CHLRE_16g671950v5, GIY-YIG domain-containing protein in Chlamydomonas reinhardtii

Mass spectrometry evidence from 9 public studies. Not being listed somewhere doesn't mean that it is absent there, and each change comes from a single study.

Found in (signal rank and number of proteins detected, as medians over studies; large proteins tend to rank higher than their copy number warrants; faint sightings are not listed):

* cultured cells [#1100 of 2800 (7 studies, 500 to 1800)]

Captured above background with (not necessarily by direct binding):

* anti-HA pull-downs from Chlamydomonas reinhardtii cells; HA-tagged uS3 pull-down (chloramphenicol) vs wild-type untagged control pull-down: 26-fold (n=3)
* anti-HA pull-downs of plastid ribosomes (uL5c-HA) from Chlamydomonas reinhardtii CC-1690 cells vs anti-HA pull-downs from Chlamydomonas reinhardtii CC-1690 cells without HA-tagged protein; uL5c-HA pull-down vs untagged control, both at 25 °C: 43-fold (n=3)
* anti-HA pull-downs of plastid ribosomes (uL5c-HA) from Chlamydomonas reinhardtii CC-1690 cells vs anti-HA pull-downs from Chlamydomonas reinhardtii CC-1690 cells without HA-tagged protein; uL5c-HA pull-down vs untagged control, both after 180 min at 40 °C: quantified only in L5-HA 180 min heat (n=3)